Title: PF3D7_1246700 General stress protein FMN-binding split barrel domain-containing protein, Plasmodium falciparum

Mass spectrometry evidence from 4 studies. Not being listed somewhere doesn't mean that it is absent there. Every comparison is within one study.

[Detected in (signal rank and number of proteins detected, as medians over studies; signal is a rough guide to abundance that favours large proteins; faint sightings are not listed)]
- gametocytes | rank 1000 of 4300 (1 study)
- stage V gametocytes | rank 1600 of 2300 (1 study)
- asexual blood stage (Plasmodium falciparum with Homo sapiens) | rank 3000 of 5900 (1 study)
- cultured cells | rank 2500 of 3800 (2 studies, 2300 to 2700)

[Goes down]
- GID1 knockout vs wild type [Plasmodium falciparum parasites in cultured human red blood cells, whole cell lysate]: 1.5× (n=5)